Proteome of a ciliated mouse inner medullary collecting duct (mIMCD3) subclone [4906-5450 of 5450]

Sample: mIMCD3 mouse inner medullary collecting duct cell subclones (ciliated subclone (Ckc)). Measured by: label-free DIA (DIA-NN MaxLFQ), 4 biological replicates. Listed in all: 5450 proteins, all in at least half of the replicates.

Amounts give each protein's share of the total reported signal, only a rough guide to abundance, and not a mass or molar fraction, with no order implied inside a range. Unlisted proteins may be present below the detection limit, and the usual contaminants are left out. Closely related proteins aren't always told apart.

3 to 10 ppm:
Aasdhppt (L-aminoadipate-semialdehyde dehydrogenase-phosphopantetheinyl transferase); Abhd12 (Lysophosphatidylserine lipase ABHD12); Abhd6 (Monoacylglycerol lipase ABHD6); Adck1 (AarF domain-containing protein kinase 1); Adcy5 (Adenylate cyclase type 5); Adgra2 (Adhesion G protein-coupled receptor A2); Adgrl1 (Adhesion G protein-coupled receptor L1); Adrm1 (Proteasomal ubiquitin receptor ADRM1); Ago1 (Protein argonaute-1); Akr1c13 (Aldo-keto reductase family 1 member C13).
Aktip (AKT-interacting protein); Aldh1b1 (Aldehyde dehydrogenase X, mitochondrial); Angel2 (Protein angel homolog 2); Ankrd26 (Ankyrin repeat domain-containing protein 26); Ankrd39 (Ankyrin repeat domain-containing protein 39); Anks3 (Ankyrin repeat and SAM domain-containing protein 3); Antxr2 (Anthrax toxin receptor 2); Ap1g2 (AP-1 complex subunit gamma-like 2); Apc (Adenomatous polyposis coli protein); Araf (Serine/threonine-protein kinase A-Raf).
Arb2a (Cotranscriptional regulator ARB2A); Arfgef2 (Brefeldin A-inhibited guanine nucleotide-exchange protein 2); Arhgap23 (Rho GTPase-activating protein 23); Arhgap24 (Rho GTPase-activating protein 24); Arhgap35 (Rho GTPase-activating protein 35); Arhgap5 (Rho GTPase-activating protein 5); Arhgef12 (Rho guanine nucleotide exchange factor 12); Arih2 (E3 ubiquitin-protein ligase ARIH2); Arl4c (ADP-ribosylation factor-like protein 4C); Armh3 (Armadillo-like helical domain-containing protein 3).
Asap2 (Arf-GAP with SH3 domain, ANK repeat and PH domain-containing protein 2); Aspm (Abnormal spindle-like microcephaly-associated protein homolog); Ate1 (Arginyl-tRNA--protein transferase 1); Atf7 (Cyclic AMP-dependent transcription factor ATF-7); Atg2b (Autophagy-related protein 2 homolog B); Atl1 (Atlastin-1); Atm (Serine-protein kinase ATM); Atp11c (Phospholipid-transporting ATPase 11C); Atp2c1 (Calcium-transporting ATPase type 2C member 1); Atp4a (Potassium-transporting ATPase alpha chain 1).
Atp6v0a2 (V-type proton ATPase 116 kDa subunit a 2); Atp9a (Probable phospholipid-transporting ATPase IIA); Atr (Serine/threonine-protein kinase ATR); Atxn1 (Ataxin-1); Atxn3 (Ataxin-3); Axl (Tyrosine-protein kinase receptor UFO); Bag5 (BAG family molecular chaperone regulator 5); Bap1 (Ubiquitin carboxyl-terminal hydrolase BAP1); Bard1 (BRCA1-associated RING domain protein 1); Bbs1 (BBSome complex member BBS1).
Bcs1l (Mitochondrial chaperone BCS1); Bicd1 (Protein bicaudal D homolog 1); Bicra (BRD4-interacting chromatin-remodeling complex-associated protein); Bicral (BRD4-interacting chromatin-remodeling complex-associated protein-like); Bltp3b (Bridge-like lipid transfer protein family member 3B); Bmp1 (Bone morphogenetic protein 1); Brd9 (Bromodomain-containing protein 9); Bspry (B box and SPRY domain-containing protein); Btbd9 (BTB/POZ domain-containing protein 9); Bub1 (Mitotic checkpoint serine/threonine-protein kinase BUB1).
C2cd5 (C2 domain-containing protein 5); C4b (Complement C4-B); Cab39l (Calcium-binding protein 39-like); Cant1 (Soluble calcium-activated nucleotidase 1); Card10 (Caspase recruitment domain-containing protein 10); Caskin2 (Caskin-2); Cbfa2t2 (Protein CBFA2T2); Ccdc12 (Coiled-coil domain-containing protein 12); Ccdc14 (Coiled-coil domain-containing protein 14); Ccdc61 (Centrosomal protein CCDC61).
Ccdc85c (Coiled-coil domain-containing protein 85C); Ccdc88c (Protein Daple); Cchcr1 (Coiled-coil alpha-helical rod protein 1); Ccz1 (Vacuolar fusion protein CCZ1 homolog); Cdan1 (Codanin-1); Cdc42bpa (Serine/threonine-protein kinase MRCK alpha); Cdca2 (Cell division cycle-associated protein 2); Cdh16 (Cadherin-16); Cdyl (Chromodomain Y-like protein); Cenpt (Centromere protein T).
Cenpv (Centromere protein V); Cep120 (Centrosomal protein of 120 kDa); Cep20 (Centrosomal protein 20); Cep250 (Centrosome-associated protein CEP250); Cep290 (Centrosomal protein of 290 kDa); Cep41 (Centrosomal protein of 41 kDa); Cep57l1 (Centrosomal protein CEP57L1); Cep68 (Centrosomal protein of 68 kDa); Cep97 (Centrosomal protein of 97 kDa); Cers5 (Ceramide synthase 5).
Cetn3 (Centrin-3); Chmp7 (Charged multivesicular body protein 7); Chp1 (Calcineurin B homologous protein 1); Clasrp (CLK4-associating serine/arginine rich protein); Clcn4 (H(+)/Cl(-) exchange transporter 4); Cnot8 (CCR4-NOT transcription complex subunit 8); Col1a1 (Collagen alpha-1(I) chain); Cox17 (Cytochrome c oxidase copper chaperone); Cox20 (Cytochrome c oxidase assembly protein COX20, mitochondrial); Cpt1a (Carnitine O-palmitoyltransferase 1, liver isoform).
Crbn (Protein cereblon); Creg1 (Protein CREG1); Crocc (Rootletin); Ctnnd2 (Catenin delta-2); Ctu1 (Cytoplasmic tRNA 2-thiolation protein 1); Cuedc1 (CUE domain-containing protein 1); Cybc1 (Cytochrome b-245 chaperone 1); Dcbld2 (Discoidin, CUB and LCCL domain-containing protein 2); Dcdc2 (Doublecortin domain-containing protein 2); Ddr1 (Epithelial discoidin domain-containing receptor 1).
Ddx59 (Probable ATP-dependent RNA helicase DDX59); Dennd2a (DENN domain-containing protein 2A); Dennd2b (DENN domain-containing protein 2B); Dera (Deoxyribose-phosphate aldolase); Dguok (Deoxyguanosine kinase, mitochondrial); Dhx57 (Putative ATP-dependent RNA helicase DHX57); Dnajb2 (DnaJ homolog subfamily B member 2); Dnajc21 (DnaJ homolog subfamily C member 21); Dnttip1 (Deoxynucleotidyltransferase terminal-interacting protein 1); Dop1b (Protein DOP1B).
Dph2 (2-(3-amino-3-carboxypropyl)histidine synthase subunit 2); Dpp9 (Dipeptidyl peptidase 9); Ecd (Protein ecdysoneless homolog); Efcab7 (EF-hand calcium-binding domain-containing protein 7); Efhd1 (EF-hand domain-containing protein D1); Efnb2 (Ephrin-B2); Ehd2 (EH domain-containing protein 2); Emp2 (Epithelial membrane protein 2); Ercc4 (DNA repair endonuclease XPF); Esco2 (N-acetyltransferase ESCO2).
Espl1 (Separin); Evi5 (Ecotropic viral integration site 5 protein); Ext1 (Exostosin-1); Faap100 (Fanconi anemia core complex-associated protein 100); Faap20 (Fanconi anemia core complex-associated protein 20); Farp2 (FERM, ARHGEF and pleckstrin domain-containing protein 2); Fbxl15 (F-box/LRR-repeat protein 15); Fbxl20 (F-box/LRR-repeat protein 20); Fbxo4 (F-box only protein 4); Fem1b (Protein fem-1 homolog B).
Fhip1b (FHF complex subunit HOOK-interacting protein 1B); Fignl1 (Fidgetin-like protein 1); Firrm (FIGNL1-interacting regulator of recombination and mitosis); Fkbp7 (Peptidyl-prolyl cis-trans isomerase FKBP7); Fkbpl (FK506-binding protein-like); Fmnl2 (Formin-like protein 2); Focad (Focadhesin); Gab1 (GRB2-associated-binding protein 1); Gabpb1 (GA-binding protein subunit beta-1); Galnt10 (Polypeptide N-acetylgalactosaminyltransferase 10).
Galnt7 (N-acetylgalactosaminyltransferase 7); Galt (Galactose-1-phosphate uridylyltransferase); Gask1b (Golgi-associated kinase 1B); Gbe1 (1,4-alpha-glucan-branching enzyme); Gcfc2 (Intron Large complex component GCFC2); Gclm (Glutamate--cysteine ligase regulatory subunit); Gdap2 (Ganglioside-induced differentiation-associated protein 2); Ghdc (GH3 domain-containing protein); Gins1 (DNA replication complex GINS protein PSF1); Gkap1 (G kinase-anchoring protein 1).
Golim4 (Golgi integral membrane protein 4); Golm2 (Protein GOLM2); Gpam (Glycerol-3-phosphate acyltransferase 1, mitochondrial); Gpr107 (Protein GPR107); Gpr89 (Golgi pH regulator); Grhl2 (Grainyhead-like protein 2 homolog); Gtf2h4 (General transcription factor IIH subunit 4); Gtse1 (G2 and S phase-expressed protein 1); Guf1 (Translation factor Guf1, mitochondrial); Hacl1 (2-hydroxyacyl-CoA lyase 1).
Haus8 (HAUS augmin-like complex subunit 8); Hdac4 (Histone deacetylase 4); Heatr5a (HEAT repeat-containing protein 5A); Hemk2 (Methyltransferase HEMK2); Hint3 (Adenosine 5'-monophosphoramidase HINT3); Hmg20b (SWI/SNF-related matrix-associated actin-dependent regulator of chromatin subfamily E member 1-related); Hnf1b (Hepatocyte nuclear factor 1-beta); Homer1 (Homer protein homolog 1); Hpdl (4-hydroxyphenylpyruvate dioxygenase-like protein); Hps6 (BLOC-2 complex member HPS6).
Hsd17b11 (Estradiol 17-beta-dehydrogenase 11); Htatsf1 (17S U2 SnRNP complex component HTATSF1); Hycc1 (Hyccin); Iba57 (Iron-sulfur cluster assembly factor IBA57, mitochondrial); Ice1 (Little elongation complex subunit 1); Ifih1 (Interferon-induced helicase C domain-containing protein 1); Ift46 (Intraflagellar transport protein 46 homolog); Ift74 (Intraflagellar transport protein 74 homolog); Ift80 (Intraflagellar transport protein 80 homolog); Ikbkg (NF-kappa-B essential modulator).
Inava (Innate immunity activator protein); Ing3 (Inhibitor of growth protein 3); Inpp1 (Inositol polyphosphate 1-phosphatase); Inpp5b (Type II inositol 1,4,5-trisphosphate 5-phosphatase); Inpp5e (Phosphatidylinositol polyphosphate 5-phosphatase type IV); Inpp5k (Inositol polyphosphate 5-phosphatase K); Iqsec1 (IQ motif and SEC7 domain-containing protein 1); Irgq (Immunity-related GTPase family Q protein); Itfg2 (KICSTOR complex protein ITFG2); Itga7 (Integrin alpha-7).
Itm2b (Integral membrane protein 2B); Kdm5b (Lysine-specific demethylase 5B); Kiaa1328 (Protein hinderin); Kif1b (Kinesin-like protein KIF1B); Kif4 (Chromosome-associated kinesin KIF4); Kifc3 (Kinesin-like protein KIFC3); Klhdc10 (Kelch domain-containing protein 10); Klhl42 (Kelch-like protein 42); Klhl9 (Kelch-like protein 9); Kmt5c (Histone-lysine N-methyltransferase KMT5C).
Knl1 (Outer kinetochore KNL1 complex subunit KNL1); Kptn (KICSTOR complex protein kaptin); Lamb2 (Laminin subunit beta-2); Lats1 (Serine/threonine-protein kinase LATS1); Lclat1 (Lysocardiolipin acyltransferase 1); Lemd2 (LEM domain-containing protein 2); Lipt2 (Octanoyl-[acyl-carrier-protein]:protein N-octanoyltransferase LIPT2, mitochondrial); Lmf2 (Lipase maturation factor 2); Lpcat1 (Lysophosphatidylcholine acyltransferase 1); Lpin1 (Phosphatidate phosphatase LPIN1).
Lrig1 (Leucine-rich repeats and immunoglobulin-like domains protein 1); Lrrc14 (Leucine-rich repeat-containing protein 14); Lrrc75a (Leucine-rich repeat-containing protein 75A); Lrrcc1 (Leucine-rich repeat and coiled-coil domain-containing protein 1); Lrsam1 (E3 ubiquitin-protein ligase LRSAM1); Lyplal1 (Lysophospholipase-like protein 1); Lztr1 (Leucine-zipper-like transcriptional regulator 1); Maco1 (Macoilin); Macrod1 (ADP-ribose glycohydrolase MACROD1); Mafg (Transcription factor MafG).
Mafk (Transcription factor MafK); Maged1 (Melanoma-associated antigen D1); Man2a1 (Alpha-mannosidase 2); Map1lc3b (Microtubule-associated protein 1 light chain 3 beta); Map3k4 (Mitogen-activated protein kinase kinase kinase 4); Map3k7 (Mitogen-activated protein kinase kinase kinase 7); Map4k2 (Mitogen-activated protein kinase kinase kinase kinase 2); Map7 (Ensconsin); Mapk12 (Mitogen-activated protein kinase 12); Marf1 (Meiosis regulator and mRNA stability factor 1).
Mcee (Methylmalonyl-CoA epimerase, mitochondrial); Mcrs1 (Microspherule protein 1); Melk (Maternal embryonic leucine zipper kinase); Metap1d (Methionine aminopeptidase 1D, mitochondrial); Mettl9 (Protein-L-histidine N-pros-methyltransferase); Mier2 (Mesoderm induction early response protein 2); Mink1 (Misshapen-like kinase 1); Mis18a (Protein Mis18-alpha); Mllt10 (Protein AF-10); Mnt (Max-binding protein MNT).
Mocos (Molybdenum cofactor sulfurase); Mocs1 (Molybdenum cofactor biosynthesis protein 1); Mocs3 (Adenylyltransferase and sulfurtransferase MOCS3); Mpdu1 (Mannose-P-dolichol utilization defect 1 protein); Mpv17 (Mitochondrial inner membrane protein Mpv17); Mrm1 (rRNA methyltransferase 1, mitochondrial); Mrpl30 (Large ribosomal subunit protein uL30m); Msl1 (Male-specific lethal 1 homolog); Msrb2 (Methionine-R-sulfoxide reductase B2, mitochondrial); Mtg1 (Mitochondrial ribosome-associated GTPase 1).
Mto1 (5-taurinomethyluridine-[tRNA] synthase subunit MTO1, mitochondrial); Mtrfr (Mitochondrial translation release factor in rescue); Mvb12b (Multivesicular body subunit 12B); Mycbp2 (E3 ubiquitin-protein ligase MYCBP2); Nab1 (NGFI-A-binding protein 1); Nagpa (N-acetylglucosamine-1-phosphodiester alpha-N-acetylglucosaminidase); Nat9 (Alpha/beta-tubulin-N-acetyltransferase 9); Nbea (Neurobeachin); Ncoa2 (Nuclear receptor coactivator 2); Ndufaf8 (NADH dehydrogenase [ubiquinone] 1 alpha subcomplex assembly factor 8).
Nelfa (Negative elongation factor A); Nepro (Nucleolus and neural progenitor protein); Nfrkb (Nuclear factor related to kappa-B-binding protein); Noc3l (Nucleolar complex protein 3 homolog); Nol3 (Nucleolar protein 3); Npepl1 (Probable aminopeptidase NPEPL1); Nr2c2 (Nuclear receptor subfamily 2 group C member 2); Nr2c2ap (Nuclear receptor 2C2-associated protein); Nr2f2 (COUP transcription factor 2); Nrip2 (Nuclear receptor-interacting protein 2).
Nup210 (Nuclear pore membrane glycoprotein 210); Oas1a (2'-5'-oligoadenylate synthase 1A); Ocrl (Inositol polyphosphate 5-phosphatase OCRL); Ofd1 (Centriole and centriolar satellite protein OFD1); Otulin (Ubiquitin thioesterase otulin); Oxld1 (Oxidoreductase-like domain-containing protein 1); P33monox (Putative monooxygenase p33MONOX); P3h2 (Prolyl 3-hydroxylase 2); Pacs2 (Phosphofurin acidic cluster sorting protein 2); Pak1 (Serine/threonine-protein kinase PAK 1).
Parp3 (Protein mono-ADP-ribosyltransferase PARP3); Parp4 (Protein mono-ADP-ribosyltransferase PARP4); Pcgf6 (Polycomb group RING finger protein 6); Pdpr (Pyruvate dehydrogenase phosphatase regulatory subunit, mitochondrial); Pdss1 (All trans-polyprenyl-diphosphate synthase PDSS1); Pdxk (Pyridoxal kinase); Pfkfb2 (6-phosphofructo-2-kinase/fructose-2,6-bisphosphatase 2); Phf1 (PHD finger protein 1); Phf12 (PHD finger protein 12); Phf20 (PHD finger protein 20).
Phlpp2 (PH domain leucine-rich repeat-containing protein phosphatase 2); Pi4kb (Phosphatidylinositol 4-kinase beta); Pias1 (E3 SUMO-protein ligase PIAS1); Pias4 (E3 SUMO-protein ligase PIAS4); Pik3r2 (Phosphatidylinositol 3-kinase regulatory subunit beta); Pinx1 (PIN2/TERF1-interacting telomerase inhibitor 1); Pknox1 (Homeobox protein PKNOX1); Pla2g6 (85/88 kDa calcium-independent phospholipase A2); Pld1 (Phospholipase D1); Pld2 (Phospholipase D2).
Plek2 (Pleckstrin-2); Plekha1 (Pleckstrin homology domain-containing family A member 1); Plekha3 (Pleckstrin homology domain-containing family A member 3); Plekhh3 (Pleckstrin homology domain-containing family H member 3); Plekho2 (Pleckstrin homology domain-containing family O member 2); Plin2 (Perilipin-2); Pnpla6 (Patatin-like phospholipase domain-containing protein 6); Poc1a (POC1 centriolar protein homolog A); Poc5 (Centrosomal protein POC5); Polr1e (DNA-directed RNA polymerase I subunit RPA49).
Polr2m (DNA-directed RNA polymerase II subunit GRINL1A); Polr3e (DNA-directed RNA polymerase III subunit RPC5); Pot1 (Protection of telomeres protein 1); Ppfia2 (Liprin-alpha-2); Ppp2r5a (Serine/threonine-protein phosphatase 2A 56 kDa regulatory subunit alpha isoform); Ppp3cb (Serine/threonine-protein phosphatase 2B catalytic subunit beta isoform); Prelid1 (PRELI domain-containing protein 1, mitochondrial); Prkd3 (Serine/threonine-protein kinase D3); Prnp (Major prion protein); Ptprs (Receptor-type tyrosine-protein phosphatase S).
Pxk (PX domain-containing protein kinase-like protein); Q8BGC1 (UPF0489 protein C5orf22 homolog); Q8K039 (Uncharacterized protein KIAA1143 homolog); Rab34 (Ras-related protein Rab-34); Rabepk (Rab9 effector protein with kelch motifs); Rai1 (Retinoic acid-induced protein 1); Ralbp1 (RalA-binding protein 1); Ralgapa2 (Ral GTPase-activating protein subunit alpha-2); Ralgapb (Ral GTPase-activating protein subunit beta); Rbmx (RNA-binding motif protein, X chromosome).
Rc3h2 (Roquin-2); Rcor3 (REST corepressor 3); Recql (ATP-dependent DNA helicase Q1); Rfx1 (MHC class II regulatory factor RFX1); Rfx5 (DNA-binding protein Rfx5); Rhoc (Rho-related GTP-binding protein RhoC); Ric1 (Guanine nucleotide exchange factor subunit RIC1); Rmdn1 (Regulator of microtubule dynamics protein 1); Rnaseh2b (Ribonuclease H2 subunit B); Rnf149 (E3 ubiquitin-protein ligase RNF149).
Rnf216 (E3 ubiquitin-protein ligase RNF216); Rnft1 (E3 ubiquitin-protein ligase RNFT1); Rnpc3 (RNA-binding region-containing protein 3); Rpusd2 (Pseudouridylate synthase RPUSD2); Rsrc1 (Serine/Arginine-related protein 53); Rubcn (Run domain Beclin-1-interacting and cysteine-rich domain-containing protein); Rundc1 (RUN domain-containing protein 1); Rxrb (Retinoic acid receptor RXR-beta); Rybp (RING1 and YY1-binding protein); Samd4a (Protein Smaug homolog 1).
Sash1 (SAM and SH3 domain-containing protein 1); Sass6 (Spindle assembly abnormal protein 6 homolog); Sbf1 (Myotubularin-related protein 5); Scarf2 (Scavenger receptor class F member 2); Selenbp1 (Methanethiol oxidase); Sema4b (Semaphorin-4B); Serpine1 (Plasminogen activator inhibitor 1); Sh3rf1 (E3 ubiquitin-protein ligase SH3RF1); Shprh (E3 ubiquitin-protein ligase SHPRH); Sim2 (Single-minded homolog 2).
Sinhcaf (SIN3-HDAC complex-associated factor); Sirt6 (NAD-dependent protein deacylase sirtuin-6); Siva1 (Apoptosis regulatory protein Siva); Slc15a4 (Solute carrier family 15 member 4); Slc20a2 (Sodium-dependent phosphate transporter 2); Slc25a17 (Peroxisomal membrane protein PMP34); Slc25a28 (Mitoferrin-2); Slc27a4 (Long-chain fatty acid transport protein 4); Slc35b2 (Adenosine 3'-phospho 5'-phosphosulfate transporter 1); Slc38a10 (Solute carrier family 38 member 10).
Slc4a11 (Solute carrier family 4 member 11); Slc7a6 (Y+L amino acid transporter 2); Slco4a1 (Solute carrier organic anion transporter family member 4A1); Smcr8 (Guanine nucleotide exchange protein SMCR8); Smg5 (Nonsense-mediated mRNA decay factor SMG5); Smpd4 (Sphingomyelin phosphodiesterase 4); Smtnl2 (Smoothelin-like protein 2); Smurf2 (E3 ubiquitin-protein ligase SMURF2); Snta1 (Alpha-1-syntrophin); Snx8 (Sorting nexin-8).
Sp1 (Transcription factor Sp1); Ssbp3 (Single-stranded DNA-binding protein 3); Ssx2ip (Afadin- and alpha-actinin-binding protein); Stk25 (Serine/threonine-protein kinase 25); Ston2 (Stonin-2); Sult2b1 (Sulfotransferase 2B1); Sun2 (SUN domain-containing protein 2); Supt7l (STAGA complex 65 subunit gamma); Surf2 (Surfeit locus protein 2); Swi5 (DNA repair protein SWI5 homolog).
Sytl2 (Synaptotagmin-like protein 2); Taf1c (TATA box-binding protein-associated factor RNA polymerase I subunit C); Tango6 (Transport and Golgi organization protein 6 homolog); Taok3 (Serine/threonine-protein kinase TAO3); Tapbp (Tapasin); Tasor2 (Protein TASOR 2); Tatdn1 (Deoxyribonuclease TATDN1); Tbcel (Tubulin-specific chaperone cofactor E-like protein); Tcf4 (Transcription factor 4); Tctn3 (Tectonic-3).
Tdp2 (Tyrosyl-DNA phosphodiesterase 2); Tdrp (Testis development-related protein); Tecpr1 (Tectonin beta-propeller repeat-containing protein 1); Terf1 (Telomeric repeat-binding factor 1); Tgfbrap1 (Transforming growth factor-beta receptor-associated protein 1); Tgoln1 (Trans-Golgi network integral membrane protein 1); Thap12 (52 kDa repressor of the inhibitor of the protein kinase); Thbs3 (Thrombospondin-3); Tigar (Fructose-2,6-bisphosphatase TIGAR); Tk1 (Thymidine kinase, cytosolic).
Tle5 (TLE family member 5); Tmed8 (Protein TMED8); Tmx2 (Thioredoxin-related transmembrane protein 2); Tnk2 (Activated CDC42 kinase 1); Topors (E3 ubiquitin-protein ligase Topors); Tox4 (TOX high mobility group box family member 4); Tprkb (EKC/KEOPS complex subunit Tprkb); Tprn (Taperin); Traf4 (TNF receptor-associated factor 4); Traf6 (TNF receptor-associated factor 6).
Traf7 (E3 ubiquitin-protein ligase TRAF7); Trappc14 (Trafficking protein particle complex subunit 14); Trim26 (Tripartite motif-containing protein 26); Trim27 (Zinc finger protein RFP); Trmu (Mitochondrial tRNA-specific 2-thiouridylase 1); Tsc1 (Hamartin); Tsc22d4 (TSC22 domain family protein 4); Ttc14 (Tetratricopeptide repeat protein 14); Tti1 (TELO2-interacting protein 1 homolog); Txndc15 (Thioredoxin domain-containing protein 15).
Txnrd2 (Thioredoxin reductase 2, mitochondrial); Tysnd1 (Peroxisomal leader peptide-processing protease); Uaca (Uveal autoantigen with coiled-coil domains and ankyrin repeats); Ube2e1 (Ubiquitin-conjugating enzyme E2 E1); Ube2e3 (Ubiquitin-conjugating enzyme E2 E3); Uck1 (Uridine-cytidine kinase 1); Uhrf2 (E3 ubiquitin-protein ligase UHRF2); Uimc1 (BRCA1-A complex subunit RAP80); Ung (Uracil-DNA glycosylase); Unkl (Putative E3 ubiquitin-protein ligase UNKL).
Usp43 (Ubiquitin carboxyl-terminal hydrolase 43); Usp6nl (USP6 N-terminal-like protein); Vamp4 (Vesicle-associated membrane protein 4); Vasn (Vasorin); Vhl (von Hippel-Lindau disease tumor suppressor); Vill (Villin-like protein); Vnn1 (Pantetheinase); Vps13b (Intermembrane lipid transfer protein VPS13B); Wbp4 (WW domain-binding protein 4); Wdr37 (WD repeat-containing protein 37).
Wdr44 (WD repeat-containing protein 44); Wdr45 (WD repeat domain phosphoinositide-interacting protein 4); Wdr47 (WD repeat-containing protein 47); Wdr91 (WD repeat-containing protein 91); Xrn1 (5'-3' exoribonuclease 1); Ythdc2 (3'-5' RNA helicase YTHDC2); Yy1/Yy2 (Transcriptional repressor protein YY1); Zc3h8 (Zinc finger CCCH domain-containing protein 8); Zdhhc5 (Palmitoyltransferase ZDHHC5); Zdhhc8 (Palmitoyltransferase ZDHHC8).
Zfyve21 (Zinc finger FYVE domain-containing protein 21); Zfyve26 (Zinc finger FYVE domain-containing protein 26); Zmpste24 (CAAX prenyl protease 1 homolog); Znf148 (Zinc finger protein 148); Znf354c (Zinc finger protein 354C); Znf385a (Zinc finger protein 385A); Znf638 (Zinc finger protein 638); Znf830 (Zinc finger protein 830); Znfx1 (NFX1-type zinc finger-containing protein 1); Zswim8 (Zinc finger SWIM domain-containing protein 8).

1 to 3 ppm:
Adnp2 (Activity-dependent neuroprotector homeobox protein 2); Ankrd52 (Serine/threonine-protein phosphatase 6 regulatory ankyrin repeat subunit C); Bbs2 (BBSome complex member BBS2); Bltp1 (Bridge-like lipid transfer protein family member 1); Cacnb3 (Voltage-dependent L-type calcium channel subunit beta-3); Ccnl1 (Cyclin-L1); Cda (Cytidine deaminase); Cep128 (Centrosomal protein of 128 kDa); Cntrob (Centrobin).
Col4a3 (Collagen alpha-3(IV) chain); Ddrgk1 (DDRGK domain-containing protein 1); Dlg5 (Disks large homolog 5); Fgfr1op2 (FGFR1 oncogene partner 2 homolog); Gpr108 (Protein GPR108); Gse1 (Genetic suppressor element 1); Ift81 (Intraflagellar transport protein 81 homolog); Igsf3 (Immunoglobulin superfamily member 3); Il1rap (Interleukin-1 receptor accessory protein).
Kank3 (KN motif and ankyrin repeat domain-containing protein 3); Krit1 (Krev interaction trapped protein 1); Lemd3 (Inner nuclear membrane protein Man1); Mlf1 (Myeloid leukemia factor 1); Mtmr6 (Phosphatidylinositol-3,5-bisphosphate 3-phosphatase MTMR6); Nfatc2 (Nuclear factor of activated T-cells, cytoplasmic 2); Nsun6 (tRNA (cytosine(72)-C(5))-methyltransferase NSUN6); Otud1 (OTU domain-containing protein 1); Pcmtd1 (Protein-L-isoaspartate O-methyltransferase domain-containing protein 1).
Ppcs (Phosphopantothenate--cysteine ligase); Prag1 (Inactive tyrosine-protein kinase PRAG1); Prkaa2 (5'-AMP-activated protein kinase catalytic subunit alpha-2); Prr12 (Proline-rich protein 12); Ptp4a2 (Protein tyrosine phosphatase type IVA 2); Q3UE31 (Uncharacterized protein KIAA0930 homolog); Rab27b (Ras-related protein Rab-27B); Ropn1l (Ropporin-1-like protein); Sema4d (Semaphorin-4D).
Sh2b1 (SH2B adapter protein 1); Sh3bp5l (SH3 domain-binding protein 5-like); Slc25a51 (Mitochondrial nicotinamide adenine dinucleotide transporter SLC25A51); Spen (Msx2-interacting protein); Srek1ip1 (Protein SREK1IP1); Ssr3 (Translocon-associated protein subunit gamma); Taf8 (Transcription initiation factor TFIID subunit 8); Tex9 (Testis-expressed protein 9); Traf5 (TNF receptor-associated factor 5).
Ttc17 (Tetratricopeptide repeat protein 17); Ttc9 (Tetratricopeptide repeat protein 9A); Tut4 (Terminal uridylyltransferase 4); Vipas39 (Spermatogenesis-defective protein 39 homolog); Xylt2 (Xylosyltransferase 2); Zfp28 (Zinc finger protein 28); Zgpat (Zinc finger CCCH-type with G patch domain-containing protein).

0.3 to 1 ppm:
Arhgef10 (Rho guanine nucleotide exchange factor 10); Cep112 (Centrosomal protein of 112 kDa); Dennd6a (Protein DENND6A); Fars2 (Phenylalanine--tRNA ligase, mitochondrial); Ldlrap1 (Low density lipoprotein receptor adapter protein 1); Mindy2 (Ubiquitin carboxyl-terminal hydrolase MINDY-2); Mrps17 (Small ribosomal subunit protein uS17m); Rhbdf2 (Inactive rhomboid protein 2); Rnf121 (E3 ubiquitin ligase Rnf121); Rnf14 (E3 ubiquitin-protein ligase RNF14); Scrn3 (Secernin-3); Selenoo (Protein adenylyltransferase SelO, mitochondrial); Tut7 (Terminal uridylyltransferase 7).